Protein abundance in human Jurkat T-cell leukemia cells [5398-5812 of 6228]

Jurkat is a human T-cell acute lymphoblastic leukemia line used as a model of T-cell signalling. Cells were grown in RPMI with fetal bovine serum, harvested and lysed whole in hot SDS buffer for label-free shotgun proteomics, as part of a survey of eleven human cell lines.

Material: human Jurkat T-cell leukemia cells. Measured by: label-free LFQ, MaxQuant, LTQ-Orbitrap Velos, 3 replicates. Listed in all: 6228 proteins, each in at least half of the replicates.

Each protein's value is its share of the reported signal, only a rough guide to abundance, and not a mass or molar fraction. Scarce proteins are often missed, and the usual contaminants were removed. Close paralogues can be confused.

5398. C8orf82 — 5.6 ppm
5399. PTRH1 — 5.6 ppm
5400. GBA2 — 5.6 ppm
5401. CARD8 — 5.6 ppm
5402. CRYBG3 — 5.6 ppm
5403. ISCU — 5.6 ppm
5404. MTFMT — 5.6 ppm
5405. CARMIL1 — 5.6 ppm
5406. MED8 — 5.6 ppm
5407. VRK2 — 5.5 ppm
5408. ESCO2 — 5.5 ppm
5409. KCTD1 — 5.5 ppm
5410. USP6NL — 5.5 ppm
5411. GEMIN8 — 5.5 ppm
5412. RMDN2 — 5.5 ppm
5413. NAGLU — 5.5 ppm
5414. SDSL — 5.5 ppm
5415. ANKRD52 — 5.5 ppm
5416. ATG2A — 5.5 ppm
5417. ERO1B — 5.5 ppm
5418. ANLN — 5.5 ppm
5419. CDCA7L — 5.5 ppm
5420. FAM111B — 5.5 ppm
5421. TTC17 — 5.5 ppm
5422. HOOK1 — 5.5 ppm
5423. RIC8B — 5.5 ppm
5424. APTX — 5.5 ppm
5425. AUP1 — 5.5 ppm
5426. EDRF1 — 5.5 ppm
5427. GALNT3 — 5.4 ppm
5428. ICA1 — 5.4 ppm
5429. C1GALT1 — 5.4 ppm
5430. LIAS — 5.4 ppm
5431. VTI1A — 5.4 ppm
5432. TRIM3 — 5.4 ppm
5433. TTC39C — 5.4 ppm
5434. SLC67A1 — 5.4 ppm
5435. ARFRP1 — 5.4 ppm
5436. SP140L — 5.4 ppm
5437. SLC35B2 — 5.4 ppm
5438. SNX24 — 5.4 ppm
5439. DGCR8 — 5.3 ppm
5440. CNOT4 — 5.3 ppm
5441. RAB11FIP5 — 5.3 ppm
5442. NEBL — 5.3 ppm
5443. TCF25 — 5.3 ppm
5444. ZEB1 — 5.3 ppm
5445. S100A13 — 5.3 ppm
5446. GMNN — 5.3 ppm
5447. ADCK1 — 5.3 ppm
5448. BRD9 — 5.3 ppm
5449. MGAT5 — 5.3 ppm
5450. CAP2 — 5.3 ppm
5451. TMEM120A — 5.3 ppm
5452. NAPB — 5.3 ppm
5453. ELAPOR1 — 5.3 ppm
5454. CENPE — 5.3 ppm
5455. SIKE1 — 5.3 ppm
5456. KLHDC3 — 5.3 ppm
5457. AKAP13 — 5.3 ppm
5458. ASCC1 — 5.3 ppm
5459. CHMP1B — 5.2 ppm
5460. DTNB — 5.2 ppm
5461. MIDEAS — 5.2 ppm
5462. RANBP10 — 5.2 ppm
5463. TEP1 — 5.2 ppm
5464. DIAPH3 — 5.2 ppm
5465. DDX3Y — 5.2 ppm
5466. TFB2M — 5.2 ppm
5467. SNX13 — 5.2 ppm
5468. CEP57 — 5.2 ppm
5469. EXT2 — 5.2 ppm
5470. EHMT2 — 5.1 ppm
5471. PCGF6 — 5.1 ppm
5472. ADAT1 — 5.1 ppm
5473. DENND11 — 5.1 ppm
5474. NDUFA7 — 5.1 ppm
5475. GCHFR — 5.1 ppm
5476. MAPKAP1 — 5.1 ppm
5477. FSAF1 — 5.1 ppm
5478. RGS14 — 5.1 ppm
5479. SLC27A1 — 5.1 ppm
5480. MED30 — 5.1 ppm
5481. NFAT5 — 5.1 ppm
5482. RPS6KB2 — 5.1 ppm
5483. HSPB8 — 5.1 ppm
5484. PLEKHA7 — 5.1 ppm
5485. RPS6KA4 — 5.1 ppm
5486. TRIAP1 — 5.1 ppm
5487. hCG_2043597 — 5.1 ppm
5488. TRIR — 5.1 ppm
5489. MLKL — 5.1 ppm
5490. BNIP2 — 5.1 ppm
5491. PSME3IP1 — 5.1 ppm
5492. BRMS1L — 5.1 ppm
5493. ITGA2 — 5 ppm
5494. OTUD5 — 5 ppm
5495. LSR — 5 ppm
5496. SNRNP35 — 5 ppm
5497. C1orf167 — 5 ppm
5498. DPH2 — 5 ppm
5499. MFSD5 — 5 ppm
5500. PLD3 — 5 ppm
5501. MTFR1L — 5 ppm
5502. SIL1 — 5 ppm
5503. DOCK1 — 5 ppm
5504. IL1RAP — 5 ppm
5505. SMPDL3B — 5 ppm
5506. MNX1 — 5 ppm
5507. MAGI1 — 5 ppm
5508. USP30 — 4.9 ppm
5509. OSGEPL1 — 4.9 ppm
5510. SPATS2 — 4.9 ppm
5511. AMOTL1 — 4.9 ppm
5512. DNAJC1 — 4.9 ppm
5513. INSR — 4.9 ppm
5514. NAP1L5 — 4.9 ppm
5515. GNA14 — 4.9 ppm
5516. KLHL22 — 4.9 ppm
5517. NAAA — 4.9 ppm
5518. PTGFRN — 4.9 ppm
5519. HSF1 — 4.9 ppm
5520. ZC3H14 — 4.9 ppm
5521. NUBPL — 4.9 ppm
5522. SERPINB9 — 4.9 ppm
5523. BRD8 — 4.9 ppm
5524. MGRN1 — 4.9 ppm
5525. RRN3 — 4.9 ppm
5526. PPP1R3D — 4.8 ppm
5527. MICALL2 — 4.8 ppm
5528. DOK2 — 4.8 ppm
5529. SHKBP1 — 4.8 ppm
5530. CDCA5 — 4.8 ppm
5531. ARHGAP10 — 4.8 ppm
5532. SPINT2 — 4.8 ppm
5533. USP38 — 4.8 ppm
5534. ZBTB21 — 4.8 ppm
5535. LRP8 — 4.8 ppm
5536. STARD10 — 4.8 ppm
5537. TRIM14 — 4.8 ppm
5538. SLX9 — 4.8 ppm
5539. TSPAN13 — 4.8 ppm
5540. MKNK1 — 4.8 ppm
5541. TARBP2 — 4.8 ppm
5542. MALT1 — 4.8 ppm
5543. PNKD — 4.8 ppm
5544. C19orf53 — 4.7 ppm
5545. RASA3 — 4.7 ppm
5546. MRGBP — 4.7 ppm
5547. RIPOR1 — 4.7 ppm
5548. FAS — 4.7 ppm
5549. CCNB2 — 4.7 ppm
5550. BNIP3L — 4.7 ppm
5551. RAPGEF2 — 4.7 ppm
5552. NLRP2 — 4.7 ppm
5553. ATP8B1 — 4.7 ppm
5554. CCDC59 — 4.7 ppm
5555. CCHCR1 — 4.7 ppm
5556. GABARAP — 4.7 ppm
5557. COA3 — 4.7 ppm
5558. ELP5 — 4.7 ppm
5559. SLC27A3 — 4.7 ppm
5560. UBR3 — 4.7 ppm
5561. ARID3B — 4.6 ppm
5562. CEMIP2 — 4.6 ppm
5563. OSBPL6 — 4.6 ppm
5564. GGA2 — 4.6 ppm
5565. MMS22L — 4.6 ppm
5566. DNAH5 — 4.6 ppm
5567. PACSIN1 — 4.6 ppm
5568. KBTBD4 — 4.6 ppm
5569. TMEM50A — 4.6 ppm
5570. CGAS — 4.6 ppm
5571. BEND3 — 4.6 ppm
5572. OCLN — 4.6 ppm
5573. TTL — 4.6 ppm
5574. ITGB3 — 4.6 ppm
5575. TNFRSF10A — 4.5 ppm
5576. TBC1D7 — 4.5 ppm
5577. PXDN — 4.5 ppm
5578. FKBPL — 4.5 ppm
5579. ITGB3BP — 4.5 ppm
5580. GUF1 — 4.5 ppm
5581. UBE2T — 4.5 ppm
5582. DHRS1 — 4.5 ppm
5583. LETMD1 — 4.5 ppm
5584. STK11 — 4.5 ppm
5585. MITD1 — 4.5 ppm
5586. TENT4B — 4.5 ppm
5587. SCD5 — 4.5 ppm
5588. CD70 — 4.5 ppm
5589. TRAFD1 — 4.5 ppm
5590. RPP25L — 4.5 ppm
5591. MSRB2 — 4.5 ppm
5592. DHRS13 — 4.5 ppm
5593. SESN2 — 4.5 ppm
5594. B3GALT6 — 4.5 ppm
5595. PCGF5 — 4.4 ppm
5596. AKT1S1 — 4.4 ppm
5597. TADA2B — 4.4 ppm
5598. AP4B1 — 4.4 ppm
5599. PHLDB3 — 4.4 ppm
5600. DPH1 — 4.4 ppm
5601. MTO1 — 4.4 ppm
5602. CRELD1 — 4.4 ppm
5603. POLR2I — 4.4 ppm
5604. GATC — 4.4 ppm
5605. LARP4B — 4.4 ppm
5606. RGPD5/RGPD8 — 4.4 ppm
5607. SLC25A32 — 4.4 ppm
5608. SLC25A35 — 4.4 ppm
5609. CEP290 — 4.3 ppm
5610. DOK1 — 4.3 ppm
5611. MTX3 — 4.3 ppm
5612. BRWD1 — 4.3 ppm
5613. LLGL2 — 4.3 ppm
5614. IGF1R — 4.3 ppm
5615. MBTD1 — 4.3 ppm
5616. KDM1B — 4.3 ppm
5617. SFMBT1 — 4.3 ppm
5618. STARD13 — 4.3 ppm
5619. GNPTAB — 4.3 ppm
5620. CNNM4 — 4.3 ppm
5621. APBB1 — 4.3 ppm
5622. TLE1 — 4.3 ppm
5623. MAPRE3 — 4.3 ppm
5624. ACTR3B — 4.3 ppm
5625. CBR3 — 4.3 ppm
5626. KATNAL1 — 4.3 ppm
5627. MIEF1 — 4.2 ppm
5628. PKMYT1 — 4.2 ppm
5629. GIGYF1 — 4.2 ppm
5630. CIAO3 — 4.2 ppm
5631. OSBPL1A — 4.2 ppm
5632. COQ3 — 4.2 ppm
5633. CRIPT — 4.2 ppm
5634. LRRC8D — 4.2 ppm
5635. CKM — 4.2 ppm
5636. HYPK — 4.2 ppm
5637. WWC3 — 4.2 ppm
5638. CTNNAL1 — 4.2 ppm
5639. MLLT3 — 4.2 ppm
5640. TMEM41B — 4.2 ppm
5641. MAP7D1 — 4.2 ppm
5642. CEP350 — 4.2 ppm
5643. GLCE — 4.2 ppm
5644. HRAS — 4.2 ppm
5645. LRATD2 — 4.2 ppm
5646. FOXP1 — 4.2 ppm
5647. ZNF687 — 4.1 ppm
5648. PIGA — 4.1 ppm
5649. PIK3R2 — 4.1 ppm
5650. CENPN — 4.1 ppm
5651. METAP1D — 4.1 ppm
5652. TANC1 — 4.1 ppm
5653. R3HCC1 — 4.1 ppm
5654. CDC20 — 4.1 ppm
5655. BAG1 — 4.1 ppm
5656. TMCC1 — 4.1 ppm
5657. AVEN — 4.1 ppm
5658. POP7 — 4.1 ppm
5659. KBTBD2 — 4.1 ppm
5660. GNPTG — 4.1 ppm
5661. NUDT18 — 4.1 ppm
5662. TMEM106B — 4.1 ppm
5663. WRAP73 — 4.1 ppm
5664. ANKZF1 — 4.1 ppm
5665. RILPL1 — 4.1 ppm
5666. SDHD — 4.1 ppm
5667. MIER2 — 4.1 ppm
5668. SH3BP5L — 4.1 ppm
5669. TMEM50B — 4 ppm
5670. SPTY2D1 — 4 ppm
5671. KDM8 — 4 ppm
5672. C1orf52 — 4 ppm
5673. PLA2G4A — 4 ppm
5674. THAP11 — 4 ppm
5675. BCLAF3 — 4 ppm
5676. APP — 4 ppm
5677. ZBTB43 — 4 ppm
5678. SRXN1 — 4 ppm
5679. JARID2 — 4 ppm
5680. ZRSR2 — 4 ppm
5681. RSL24D1 — 4 ppm
5682. RNF141 — 4 ppm
5683. TNFRSF10B — 4 ppm
5684. CADM4 — 3.9 ppm
5685. MRPL51 — 3.9 ppm
5686. PHF23 — 3.9 ppm
5687. WIZ — 3.9 ppm
5688. NPRL3 — 3.9 ppm
5689. TIMM10B — 3.9 ppm
5690. MZT2B/MZT2A — 3.9 ppm
5691. C6orf89 — 3.9 ppm
5692. SORBS1 — 3.9 ppm
5693. AKAP11 — 3.9 ppm
5694. CBX4 — 3.9 ppm
5695. LRCH1 — 3.9 ppm
5696. STX10 — 3.9 ppm
5697. FLYWCH2 — 3.9 ppm
5698. TGFB1 — 3.9 ppm
5699. AP5M1 — 3.9 ppm
5700. BUD13 — 3.9 ppm
5701. CHD9 — 3.9 ppm
5702. PIP4P2 — 3.9 ppm
5703. MRPS18C — 3.9 ppm
5704. ZNHIT2 — 3.9 ppm
5705. MRPS26 — 3.9 ppm
5706. ZBTB33 — 3.9 ppm
5707. BLTP3B — 3.9 ppm
5708. TFAP2C — 3.8 ppm
5709. SESTD1 — 3.8 ppm
5710. SNX11 — 3.8 ppm
5711. KIAA0513 — 3.8 ppm
5712. VTI1B — 3.8 ppm
5713. MAP7D3 — 3.8 ppm
5714. CD2BP2 — 3.8 ppm
5715. UXS1 — 3.8 ppm
5716. MRPL30 — 3.8 ppm
5717. NBEAL1 — 3.8 ppm
5718. DNAJB14 — 3.8 ppm
5719. ACSM2B — 3.8 ppm
5720. ARHGEF17 — 3.8 ppm
5721. UBE2J2 — 3.8 ppm
5722. RAPH1 — 3.8 ppm
5723. LMBR1 — 3.8 ppm
5724. STK25 — 3.8 ppm
5725. UBE2J1 — 3.8 ppm
5726. EPN3 — 3.8 ppm
5727. TOMM40L — 3.8 ppm
5728. DCAF6 — 3.7 ppm
5729. SETD2 — 3.7 ppm
5730. MTRF1 — 3.7 ppm
5731. LPGAT1 — 3.7 ppm
5732. LAD1 — 3.7 ppm
5733. TANGO6 — 3.7 ppm
5734. SEZ6L2 — 3.7 ppm
5735. TACC2 — 3.7 ppm
5736. B4GALT4 — 3.7 ppm
5737. GTF2A1 — 3.7 ppm
5738. BLOC1S3 — 3.7 ppm
5739. NFIA — 3.7 ppm
5740. POMGNT2 — 3.7 ppm
5741. EPS8 — 3.7 ppm
5742. NCOA2 — 3.7 ppm
5743. RECQL4 — 3.7 ppm
5744. ZNF281 — 3.6 ppm
5745. FADD — 3.6 ppm
5746. NFRKB — 3.6 ppm
5747. NDUFAF5 — 3.6 ppm
5748. FTSJ1 — 3.6 ppm
5749. PUS10 — 3.6 ppm
5750. TCIRG1 — 3.6 ppm
5751. SNTA1 — 3.6 ppm
5752. ZNF131 — 3.6 ppm
5753. SAMD9L — 3.6 ppm
5754. PUS7L — 3.6 ppm
5755. ARL14EP — 3.6 ppm
5756. YIF1A — 3.6 ppm
5757. GXYLT1 — 3.5 ppm
5758. ANK3 — 3.5 ppm
5759. EXTL2 — 3.5 ppm
5760. RNF7 — 3.5 ppm
5761. RAD51B — 3.5 ppm
5762. SEC14L1 — 3.5 ppm
5763. GPN2 — 3.5 ppm
5764. PLEKHO2 — 3.5 ppm
5765. GPX2 — 3.5 ppm
5766. NOTCH2 — 3.5 ppm
5767. MICAL2 — 3.5 ppm
5768. SPATA20 — 3.5 ppm
5769. MAST3 — 3.5 ppm
5770. YEATS2 — 3.5 ppm
5771. ARHGEF10L — 3.5 ppm
5772. DHX34 — 3.4 ppm
5773. FCHO2 — 3.4 ppm
5774. NT5E — 3.4 ppm
5775. INPPL1 — 3.4 ppm
5776. STEAP3 — 3.4 ppm
5777. CEP43 — 3.4 ppm
5778. SLC25A16 — 3.4 ppm
5779. LIN37 — 3.4 ppm
5780. RAD54B — 3.4 ppm
5781. NFKBIB — 3.4 ppm
5782. GFRA1 — 3.4 ppm
5783. IRAK1 — 3.4 ppm
5784. RNF6 — 3.4 ppm
5785. TBC1D8B — 3.4 ppm
5786. NUDT19 — 3.4 ppm
5787. CTTNBP2NL — 3.4 ppm
5788. PARP12 — 3.3 ppm
5789. MAX — 3.3 ppm
5790. RFXANK — 3.3 ppm
5791. ZHX2 — 3.3 ppm
5792. NAB2 — 3.3 ppm
5793. CYP51A1 — 3.3 ppm
5794. FKTN — 3.3 ppm
5795. PAWR — 3.3 ppm
5796. DPCD — 3.3 ppm
5797. RAB3IP — 3.3 ppm
5798. DHRS11 — 3.3 ppm
5799. URGCP — 3.3 ppm
5800. CDH2 — 3.3 ppm
5801. NKAPD1 — 3.3 ppm
5802. F11R — 3.3 ppm
5803. ARHGEF16 — 3.2 ppm
5804. HLA-B — 3.2 ppm
5805. TMC4 — 3.2 ppm
5806. MT-ND4 — 3.2 ppm
5807. SMAP1 — 3.2 ppm
5808. PKNOX1 — 3.2 ppm
5809. SYNE3 — 3.2 ppm
5810. MINDY3 — 3.2 ppm
5811. MPP7 — 3.2 ppm
5812. CDK16 — 3.2 ppm